CPOX (Coproporphyrinogen oxidase) in Gallus gallus

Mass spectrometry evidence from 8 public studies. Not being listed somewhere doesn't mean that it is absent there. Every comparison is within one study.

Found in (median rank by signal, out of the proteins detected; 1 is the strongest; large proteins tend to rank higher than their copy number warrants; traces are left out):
  liver	#450 of 5300 (1 study)
  chondrogenic micromass culture	#1400 of 5900 (1 study)
  bursa of Fabricius (Gallus gallus with Reticuloendotheliosis virus)	#1800 of 5600 (1 study)
  brain	#2000 of 6300 (1 study)
  midbrain	#1900 of 5800 (1 study)
  DT40 cells	#2300 of 5100 (2 studies, 2200 to 2300)

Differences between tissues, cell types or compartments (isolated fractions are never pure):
  Gallus gallus embryo cells; migrasomes (trypsin) vs cell body: 1.8x higher (n=2)